**Galnt14 Polypeptide N-acetylgalactosaminyltransferase in Rattus norvegicus**

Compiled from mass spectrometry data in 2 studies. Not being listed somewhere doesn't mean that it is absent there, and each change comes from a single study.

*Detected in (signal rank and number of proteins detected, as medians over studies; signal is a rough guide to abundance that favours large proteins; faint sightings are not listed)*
• INS-1E cells; #2600 of 10000 (1 study)
• kidney tubules; #2700 of 5900 (1 study)
• glomerulus; #4000 of 6200 (1 study)

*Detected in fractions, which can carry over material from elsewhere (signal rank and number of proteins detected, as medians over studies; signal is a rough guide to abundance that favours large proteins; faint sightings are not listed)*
• INS-1E cells, membranes; #1200 of 9300 (1 study)
• INS-1E cells, nucleus; #1700 of 9300 (1 study)

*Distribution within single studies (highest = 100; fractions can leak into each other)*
• fractions of INS-1E cells: membranes 100, nucleus 81, whole 37

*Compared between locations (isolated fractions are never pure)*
• membrane fraction vs total lysate, in Rattus norvegicus INS-1E cells: 2.2x higher (n=3)
• nucleus vs total lysate, in Rattus norvegicus INS-1E cells: 2.1x higher (n=3)
• tubules vs glomeruli, after ex vivo perifusion, in Rattus norvegicus: 3.4x higher (n=3)